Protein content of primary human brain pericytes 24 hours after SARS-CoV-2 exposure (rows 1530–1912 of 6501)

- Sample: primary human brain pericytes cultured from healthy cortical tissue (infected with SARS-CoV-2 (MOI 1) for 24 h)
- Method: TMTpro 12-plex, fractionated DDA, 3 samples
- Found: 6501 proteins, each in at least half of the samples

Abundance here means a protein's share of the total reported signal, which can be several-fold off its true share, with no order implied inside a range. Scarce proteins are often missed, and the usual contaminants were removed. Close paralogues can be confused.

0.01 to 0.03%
ABCC3; ABLIM3; ACAT2; ACBD5; ACP2; ACY1; ADAM9; AFDN; ALDH2; ANO6; AOC3; AP1G1; AP1M1; AP2A2; APRT; ARFGAP2; ARHGAP17; ASCC3; ATAD1; ATP5F1D; ATP5MG; ATP6V0D1; ATP6V1C1; BAG6; BAIAP2; BCAP29; BOLA2; BPNT1.
BPNT2; CARS2; CCDC50; CD81; CDC42EP4; CDH13; CEBPB; CEP170; CFDP1; CHP1; CHTOP; CISD1; CLU; CMAS; CMPK2; CNOT1; COA7; COL1A1; COX6B1; COX7B; CPOX; CRKL; CSNK2A1; CSTF3; CTPS1; CTSC; CTTNBP2NL; CYFIP1.
DAG1; DAP3; DDX27; DDX3X; DDX6; DENR; DHRS7; DHRS9; DNAJC10; DNAJC19; DRG1; DSG2; DYNC1LI1; DYNLL1; EEF1E1; EIF2B1; EIF3K; EIF4A2; EMC1; EML2; ENO2; EXOC1; EXOC7; FHL2; FHOD1; GAA; GALK1; GAR1.
GET3; GFPT1; GNAS; GNG12; GNL3; GNPDA1; GOSR2; GPS1; GTF2F1; GTF2F2; GTPBP4; GUK1; HACD3; HARS2; HDGFL3; HIBCH; HINT2; HMGA2; HOOK3; HPRT1; HSD11B1; HSD17B10; HSD17B12; IFIT5; IL6ST; IMPA1; IWS1; JPT2.
KGD4; KPNA2; KRI1; KRR1; LACTB2; LSM6; LXN; LYPLA2; MAD1L1; MAGOH; MAGT1; MBNL1; MCEE; MCMBP; METAP1; METAP2; MFF; MGST1; MMP14; MMUT; MPV17; MPZL1; MRE11; MRPL19; MRPL30; MRPL37; MRPL38; MRPL39.
MRPL45; MRPL53; MRPS26; MRPS27; MRPS28; MRPS35; MRPS5; MRPS6; MRPS9; MRRF; MTA2; MTHFD2; MTREX; MYL12B; NAA10; NAA50; NAT10; NAXE; NCLN; NCSTN; NDC80; NDUFA12; NDUFA13; NDUFA2; NDUFA9; NDUFB3; NDUFB4; NDUFB7.
NDUFS5; NFIC; NFKB2; NHERF2; NPLOC4; NRDC; NUP133; NUP155; NUP205; NUP54; NXF1; OGFR; OS9; OSBP; OTUB1; PACSIN3; PAF1; PAFAH1B1; PAM16; PAPSS1; PAXX; PCDH7; PCK2; PDGFRB; PEA15; POLR2A; PPIL1; PPP2R2A.
PPP3CA; PPT1; PRP4K; PRPF3; PRPF4; PSMB5; PYM1; RAB18; RAB27B; RAB2A; RABGAP1; RAC1; RAD23A; RAE1; RBBP4; RBM17; RBM26; RBM27; RCC1; RHOC; RMDN3; RNPEP; RPAP3; RPS27L; RTN3; RWDD1; SACM1L; SAMM50.
SAR1A; SARS2; SART3; SCAMP1; SCAMP3; SCO1; SEC11A; SEC13; SEC14L2; SEC24A; SEC24D; SEC61B; SERPINE2; SFN; SKIC8; SLC16A3; SLC25A22; SLC35A4; SNAP29; SNRPC; SNTB2; SORBS2; SRSF10; SRSF5; SRXN1; STAT6; STXBP3; SUN2.
SUPT5H; SUPT6H; SWAP70; SYNM; TAGLN; TAP1; TARDBP; TCEA1; THBS1; THOP1; TM9SF3; TMED5; TMED7; TMEM214; TMPO; TNS2; TOMM20; TOMM34; TOR1AIP2; TPX2; TRIM16; TRIM21; TRIP12; TSFM; TSNAX; TUBB2A; TUBB4B; TWF1.
U2AF1; UAP1; UBA52; UBE2L3; UBE2L6; UBLCP1; UBXN7; UCHL5; UFD1; VPS13C; VPS29; WASHC5; ZFR; ZNF207.

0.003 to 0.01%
ABCF2; ACAD9; ACP1; ACTL6A; ADD3; ADI1; ADPRS; AIP; AKAP8; AP1B1.
ARFGAP1; ARHGEF1; ASMTL; ATXN10; BZW2; CARHSP1; CCS; CETN2; CHCHD6; COPG2.
CPSF1; CPSF3; CYP51A1; DDT; DHCR7; DNAJA3; DNPEP; EMC7; ERH; FAHD2A.
FAM114A2; FKBP11; GDI1; GPALPP1; GPC6; GRIPAP1; HEXIM1; HTATSF1; IDH3B; JUP.
LAMTOR1; LPP; MFN2; MRTO4; MTAP; NAA25; NDUFC2; NEMF; NFKB1; NPC1.
NUP107; OCIAD2; OGA; PCBP2; PDCD10; PHF5A; PI4K2A; PLCB3; PLD3; PPP1R12C.
PQBP1; PSMD10; PTPN23; PTPRG; RAB1B; RNF40; SCYL1; SF3A2; SF3B4; SHFL.
SMAP; SMU1; SORD; SRSF2; TLR3; TOP2A; TPM1; TUBA1C; UBA7; USP15.
VPS26A; WASF2; WDR12; WDR82; WTAP; YME1L1; YY1; ZC3H4; ZPR1.